== TG 16:1_14:1_18:2 ==

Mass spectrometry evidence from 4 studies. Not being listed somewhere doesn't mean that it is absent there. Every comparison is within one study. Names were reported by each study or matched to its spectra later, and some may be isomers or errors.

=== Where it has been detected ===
- bone (Homo sapiens); 1 study
- adipocyte spheroids (Homo sapiens); 1 study
- liver (Mus musculus); 1 study

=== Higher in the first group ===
- 3 days after induction of differentiation vs preadipocytes — primary human subcutaneous white preadipocytes expanded in culture and differentiated into adipocytes — 260× (n=3)